Mus musculus Eukaryotic translation initiation factor 2 subunit 2 (Eif2s2) [Q99L45] (entries 1 to 241 of 482)

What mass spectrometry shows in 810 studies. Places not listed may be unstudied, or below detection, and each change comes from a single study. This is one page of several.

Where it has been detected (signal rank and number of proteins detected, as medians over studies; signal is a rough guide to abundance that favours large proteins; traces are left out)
* lymph node T cells: rank 170 of 7000 (1 study)
* B16 cells: rank 180 of 5600 (1 study)
* lung adenocarcinoma cells: rank 180 of 5500 (1 study)
* lung fibroblasts: rank 220 of 7100 (1 study)
* KPK cells: rank 160 of 3700 (1 study)
* ML-1 cells: rank 220 of 7000 (1 study)
* LLC cells: rank 200 of 5500 (1 study)
* B16-F10 cells: rank 240 of 7400 (1 study)
* KP-1 cells: rank 170 of 3600 (1 study)
* E0771 cells: rank 220 of 6000 (1 study)
* reticulocytes: rank 140 of 2000 (1 study)
* pancreatic cancer organoids: rank 240 of 5100 (1 study)
* IMG microglial cells: rank 290 of 7700 (2 studies, 260 to 330)
* spinal cord neural stem cells: rank 260 of 5400 (1 study)
* skin fibroblasts: rank 280 of 5400 (1 study)
* embryonic stem cells: rank 280 of 4900 (26 studies, middle half 240 to 330)
* BMA3.1A7 cells: rank 300 of 5500 (1 study)
* Pfa1 cells: rank 260 of 4100 (1 study)
* tenocytes: rank 330 of 6200 (1 study)
* BV-2 cells: rank 330 of 6000 (5 studies, 98 to 350)
* blastocyst: rank 280 of 4200 (5 studies, 190 to 840)
* pluripotent stem cells: rank 360 of 7000 (1 study)
* spinal cord stem cell cultures: rank 330 of 4900 (1 study)
* lens fiber cells: rank 230 of 2300 (1 study)
* CGR8 cells: rank 370 of 6000 (1 study)
* Hoxb8 progenitor cells: rank 340 of 4800 (1 study)
* blood progenitor cells: rank 450 of 8300 (1 study)
* MEF cells: rank 350 of 5100 (1 study)
* mini-oocytes: rank 400 of 6000 (1 study)
* MPC3 cells: rank 260 of 2500 (1 study)
* small cell lung cancer cells: rank 400 of 5700 (1 study)
* CD8+ T cells: rank 430 of 6500 (15 studies, middle half 340 to 730)
* mast cells: rank 440 of 6600 (1 study)
* cytotoxic T cells: rank 440 of 6600 (5 studies, 330 to 500)
* Paneth cells (Mus musculus with Salmonella enterica): rank 370 of 4600 (1 study)
* CLU177 cells: rank 360 of 4100 (1 study)
* MutuDC cells: rank 450 of 6400 (1 study)
* bEnd.3 cells: rank 410 of 5300 (2 studies, 310 to 510)
* preCFU-E bone marrow progenitors: rank 380 of 4400 (1 study)
* Paneth cells: rank 390 of 4600 (1 study)
* neural stem cells: rank 360 of 4000 (3 studies, 230 to 930)
* natural killer cells: rank 390 of 4600 (2 studies, 350 to 440)
* Th2 cells: rank 500 of 7200 (2 studies, 380 to 620)
* pancreas: rank 420 of 4800 (4 studies, 330 to 450)
* leukemia stem cells: rank 480 of 6100 (2 studies, 410 to 540)
* C2C12 cells: rank 480 of 6100 (2 studies)
* posterior presomitic mesoderm: rank 530 of 7400 (1 study)
* activated CD4+ T cells: rank 420 of 4600 (2 studies, 350 to 490)
* colon epithelium (Mus musculus with Citrobacter rodentium): rank 490 of 6300 (1 study)
* oocytes and preimplantation embryos: rank 320 of 2600 (1 study)
* fetal liver HSPCs: rank 390 of 3800 (1 study)
* J774A.1 cells: rank 360 of 3200 (2 studies, 190 to 530)
* gastruloids: rank 460 of 5000 (1 study)
* Th17 cells: rank 440 of 4600 (2 studies, 430 to 450)
* T-cell blasts: rank 420 of 4100 (1 study)
* embryo head: rank 570 of 7400 (1 study)
* lens: rank 370 of 3100 (2 studies, 340 to 410)
* preMegE bone marrow progenitors: rank 440 of 4200 (1 study)
* activated T cells: rank 330 of 2300 (1 study)
* Ba/F3 cells: rank 490 of 4900 (3 studies, 420 to 600)
* muscle-tendon junction: rank 410 of 3400 (1 study)
* LM3 cells: rank 530 of 5800 (1 study)
* kidney medullary cells: rank 460 of 4200 (1 study)
* cardiac outflow tract: rank 560 of 6200 (1 study)
* spermatocytes: rank 590 of 7000 (1 study)
* cortical neurons (Mus musculus with West Nile virus): rank 500 of 4800 (1 study)
* embryonic fibroblasts: rank 500 of 4800 (26 studies, middle half 400 to 620)
* anterior presomitic mesoderm: rank 620 of 7500 (1 study)
* NSC-34 cells: rank 580 of 6300 (1 study)
* activated splenocytes: rank 520 of 5000 (1 study)
* diaphragm: rank 580 of 6100 (1 study)
* forebrain: rank 650 of 7600 (1 study)
* macrophages: rank 560 of 5500 (2 studies, 530 to 590)
* somites: rank 660 of 7500 (1 study)
* spleen B cells: rank 590 of 5900 (2 studies, 550 to 620)
* neuroblastoma tumor: rank 690 of 8200 (2 studies, 480 to 900)
* head: rank 580 of 5800 (1 study)
* CD4+ T cells: rank 600 of 6100 (9 studies, middle half 490 to 780)
* morula: rank 390 of 2400 (4 studies, 310 to 520)
* fibroblasts: rank 630 of 6400 (2 studies, 550 to 710)
* N9 microglia: rank 630 of 6300 (1 study)
* immortalized bone marrow-derived macrophages: rank 540 of 4400 (5 studies, 350 to 850)
* pericytes: rank 570 of 5000 (1 study)
* spermatogonia: rank 630 of 5900 (2 studies, 240 to 1000)
* cancer-associated fibroblasts: rank 610 of 5500 (1 study)
* ovary: rank 680 of 6900 (2 studies, 510 to 860)
* neural progenitor cells: rank 400 of 2400 (3 studies, 370 to 600)
* muscle stem cells: rank 630 of 5900 (2 studies, 320 to 940)
* NIH-3T3 cells: rank 540 of 4300 (9 studies, middle half 380 to 620)
* hepatoma cells: rank 770 of 8600 (1 study)
* lineage-negative bone marrow cells: rank 540 of 4000 (1 study)
* MII oocytes: rank 610 of 5200 (3 studies, 580 to 1300)
* full-grown oocytes: rank 480 of 3200 (2 studies, 390 to 580)
* pancreatic cancer cells: rank 720 of 7100 (1 study)
* RAW264.7 cells: rank 600 of 4900 (5 studies, 350 to 710)
* activated B cells: rank 760 of 7800 (2 studies, 330 to 1200)
* bone marrow-derived macrophages (Mus musculus with Mycobacterium avium): rank 410 of 2100 (1 study)
* Hoxb8-FL cells: rank 450 of 2600 (1 study)
* B cells: rank 680 of 6000 (3 studies, 510 to 850)
* cultured microglia: rank 740 of 7000 (1 study)
* pancreatic islets: rank 670 of 5700 (6 studies, 420 to 1100)
* glomeruli: rank 870 of 9700 (1 study)
* neocortex: rank 640 of 5100 (1 study)
* primary neurons: rank 860 of 9200 (1 study)
* intestinal organoids: rank 610 of 4600 (3 studies, 540 to 710)
* primary myoblasts: rank 650 of 5000 (2 studies, 540 to 750)
* NCU10K cells: rank 570 of 3600 (1 study)
* germinal vesicle oocytes: rank 580 of 3800 (2 studies, 570 to 590)
* 8-cell embryo: rank 410 of 1900 (4 studies, 270 to 610)
* γδT17 cells: rank 750 of 6100 (1 study)
* Hoxb8-derived macrophages: rank 690 of 5100 (2 studies, 450 to 930)
* GT1-7 cells: rank 590 of 3700 (1 study)
* hematopoietic progenitor cells: rank 790 of 6600 (1 study)
* spinal cord macrophages: rank 880 of 8400 (1 study)
* gonadal white adipocytes: rank 850 of 7600 (1 study)
* Hepa 1-6 cells: rank 760 of 6100 (2 studies, 620 to 900)
* nucleus pulposus: rank 640 of 4300 (1 study)
* J774A.1 cells (Mus musculus with Mycobacterium smegmatis): rank 190 of 390 (1 study)
* colon epithelial cells: rank 680 of 4700 (5 studies, 280 to 1400)
* late 2-cell embryo: rank 720 of 5200 (2 studies, 460 to 970)
* naive CD8+ T cells: rank 680 of 4700 (2 studies, 340 to 1000)
* Neuro-2a cells: rank 720 of 5200 (4 studies, 440 to 1300)
* AML12 cells: rank 630 of 4100 (3 studies, 560 to 1200)
* bone marrow pro/pre-B cells: rank 650 of 4200 (1 study)
* Hoxb8-derived neutrophils: rank 630 of 3900 (1 study)
* lung tumor-derived cells: rank 430 of 1800 (1 study)
* submandibular gland: rank 640 of 3900 (1 study)
* lymph node fibroblastic reticular cells: rank 540 of 2800 (1 study)
* paw skin: rank 860 of 6900 (2 studies, 780 to 940)
* T cells: rank 740 of 5100 (4 studies, 360 to 790)
* retinal progenitor cells: rank 730 of 4700 (1 study)
* oocytes: rank 480 of 2000 (8 studies, middle half 390 to 740)
* large intestine: rank 900 of 7300 (1 study)
* reprogrammed hepatocytes: rank 660 of 3800 (1 study)
* lung neutrophils: rank 680 of 4000 (2 studies, 560 to 800)
* embryonic cerebral cortex: rank 850 of 6200 (2 studies, 800 to 900)
* mammary tumor cells: rank 570 of 2800 (2 studies, 390 to 750)
* cortical astrocytes: rank 680 of 3900 (2 studies, 600 to 770)
* spleen: rank 890 of 6300 (12 studies, middle half 520 to 1200)
* Pfa1 embryonic fibroblasts: rank 490 of 1900 (1 study)
* muscle: rank 670 of 3500 (2 studies, 630 to 710)
* hippocampal neurons: rank 970 of 7300 (2 studies, 540 to 1400)
* stomach: rank 1000 of 7700 (3 studies, 990 to 1300)
* small intestine: rank 880 of 6000 (2 studies, 420 to 1300)
* 2-cell embryo: rank 490 of 1800 (2 studies, 410 to 570)
* neural retina: rank 910 of 6200 (2 studies, 640 to 1200)
* late 1-cell embryo: rank 840 of 5200 (2 studies, 570 to 1100)
* liver sinusoidal endothelial cells: rank 930 of 6500 (1 study)
* ileum: rank 900 of 6100 (1 study)
* podocytes: rank 860 of 5500 (2 studies, 330 to 1400)
* iKras PDAC cells: rank 830 of 5100 (1 study)
* 1-cell embryo: rank 520 of 2000 (2 studies, 370 to 670)
* cortical GFP-negative cells: rank 730 of 3900 (2 studies, 520 to 940)
* bone marrow neutrophils: rank 710 of 3700 (4 studies, 560 to 1200)
* renal proximal tubule cells: rank 530 of 2000 (1 study)
* 4-cell embryo: rank 480 of 1700 (4 studies, 310 to 640)
* AML cells: rank 880 of 5600 (1 study)
* peritoneal macrophages: rank 970 of 6800 (1 study)
* abscess interface (Mus musculus with Staphylococcus aureus): rank 550 of 2200 (1 study)
* thalamus: rank 1100 of 8800 (1 study)
* RAW264.7 cells (Mus musculus with Streptococcus suis): rank 630 of 2800 (1 study)
* naive CD4+ T cells: rank 700 of 3500 (4 studies, 430 to 790)
* C2C12 myoblasts: rank 490 of 1700 (1 study)
* lung tumor: rank 850 of 5000 (2 studies, 640 to 1000)
* primary hepatocytes: rank 840 of 4900 (2 studies, 750 to 930)
* calvarial osteoblasts: rank 840 of 4800 (1 study)
* colon (Mus musculus with Citrobacter rodentium): rank 820 of 4700 (1 study)
* dorsal root ganglion: rank 1100 of 7900 (3 studies, 730 to 1300)
* cardiomyocytes: rank 750 of 3900 (2 studies, 510 to 1000)
* rod photoreceptors: rank 390 of 1100 (1 study)
* bone marrow inflammatory monocytes: rank 990 of 6700 (1 study)
* bone marrow-derived macrophages: rank 730 of 3600 (13 studies, middle half 570 to 960)
* MC3T3 cells: rank 270 of 480 (1 study)
* preosteoclasts: rank 920 of 5600 (1 study)
* pancreatic epithelial cells: rank 900 of 5400 (1 study)
* mIMCD-3 cells: rank 880 of 5100 (2 studies, 630 to 1100)
* 3T3-L1 adipocytes: rank 680 of 3000 (1 study)
* embryo: rank 910 of 5400 (2 studies, 490 to 1300)
* bone marrow stromal cells: rank 350 of 800 (1 study)
* thymus: rank 1100 of 7800 (3 studies, 800 to 1200)
* distal colon: rank 970 of 6000 (1 study)
* induced regulatory T cells: rank 770 of 3800 (1 study)
* PMJ2-R cells: rank 240 of 370 (1 study)
* testis: rank 900 of 5200 (9 studies, middle half 750 to 1000)
* immortalized macrophages: rank 740 of 3400 (2 studies, 500 to 980)
* MH22a cells: rank 1000 of 6300 (1 study)
* bone marrow-derived dendritic cells: rank 690 of 2900 (2 studies, 590 to 790)
* microglia: rank 990 of 6000 (9 studies, middle half 840 to 1700)
* gastric epithelial cells: rank 850 of 4400 (1 study)
* intestinal epithelial cells: rank 1100 of 7300 (1 study)
* lacrimal gland: rank 490 of 1500 (1 study)
* hippocampal CA pyramidal cell layer: rank 790 of 3800 (1 study)
* intestine: rank 1100 of 7600 (3 studies, 950 to 1300)
* muscle satellite cells: rank 670 of 2700 (1 study)
* proximal colon: rank 1000 of 5900 (1 study)
* cortical neurons: rank 920 of 4900 (9 studies, middle half 490 to 1000)
* CT26 cells: rank 610 of 2100 (1 study)
* blood myeloid cells: rank 1000 of 6000 (1 study)
* epididymal white adipose tissue: rank 1000 of 5500 (4 studies, 760 to 2500)
* gonadal adipose tissue: rank 1100 of 6400 (1 study)
* round spermatids: rank 1100 of 6100 (2 studies, 960 to 1200)
* bone marrow monocytes: rank 890 of 4100 (1 study)
* pre-B cells: rank 770 of 3000 (2 studies, 320 to 1200)
* marginal zone B cells: rank 990 of 4900 (1 study)
* LSK hematopoietic stem and progenitor cells: rank 550 of 1500 (1 study)
* splenic marginal zone B cells: rank 990 of 4900 (1 study)
* cecum: rank 930 of 4200 (1 study)
* granulosa cells: rank 810 of 3200 (1 study)
* hepatocytes: rank 1000 of 5300 (4 studies, 840 to 1200)
* metaphase II oocytes: rank 590 of 1600 (1 study)
* prostate: rank 810 of 3100 (2 studies, 780 to 840)
* TtT/GF cells: rank 640 of 2000 (1 study)
* alveolar macrophages: rank 920 of 4000 (1 study)
* C2C12 myotubes: rank 890 of 3700 (4 studies, 720 to 1300)
* colonic mucus: rank 570 of 1500 (1 study)
* liver: rank 980 of 4500 (94 studies, middle half 810 to 1300)
* bone marrow: rank 980 of 4400 (4 studies, 740 to 1100)
* kidney glomerulus: rank 1400 of 8800 (1 study)
* splenic red pulp macrophages: rank 1200 of 6400 (1 study)
* visceral adipose tissue: rank 1400 of 8700 (1 study)
* sublingual gland: rank 930 of 3900 (1 study)
* heart left ventricle: rank 1000 of 4600 (4 studies, 720 to 1100)
* blood basophils: rank 930 of 3700 (1 study)
* osteoclasts: rank 900 of 3400 (1 study)
* midbrain: rank 1100 of 5100 (1 study)
* inhibitory forebrain neurons: rank 940 of 3800 (1 study)
* tendon: rank 840 of 3000 (2 studies, 610 to 1100)
* MIN6 cells: rank 1200 of 5600 (2 studies, 610 to 1700)
* blood plasma: rank 770 of 2400 (1 study)
* forebrain excitatory neurons: rank 1100 of 4700 (1 study)
* lung: rank 1200 of 5700 (19 studies, middle half 940 to 1600)
* cornea: rank 540 of 1100 (1 study)
* brainstem: rank 1100 of 5000 (2 studies, 900 to 1400)
* thoracic aorta: rank 1400 of 7900 (1 study)
* kidney: rank 1200 of 5100 (25 studies, middle half 840 to 1500)
* cortical thymic epithelial cells: rank 890 of 2900 (1 study)
* jejunum: rank 990 of 3600 (3 studies, 420 to 1400)
* colon: rank 960 of 3400 (11 studies, middle half 780 to 1100)
* subcutaneous adipose tissue: rank 1500 of 8700 (1 study)
* skeletal muscle: rank 1000 of 3600 (13 studies, middle half 860 to 1300)
* adipose tissue: rank 1400 of 6500 (1 study)